Oryza sativa Os01g0314300, MCT-1 protein-like [A0A8J8XNU6]

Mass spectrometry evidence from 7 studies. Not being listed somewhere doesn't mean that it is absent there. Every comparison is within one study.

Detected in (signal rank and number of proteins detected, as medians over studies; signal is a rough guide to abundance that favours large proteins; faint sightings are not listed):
- cultured cells [#770 of 1900 (1 study)]
- seed [#1500 of 6000 (1 study)]
- shoot (Oryza sativa with Rhizoctonia solani) [#2300 of 4300 (1 study)]
- seedling [#2300 of 4200 (1 study)]
- shoot [#2500 of 4300 (1 study)]
- leaf [#3400 of 7700 (4 studies, 2200 to 6000)]

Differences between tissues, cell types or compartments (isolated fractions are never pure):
- Oryza sativa | seed vs leaf | 2x higher (n=3)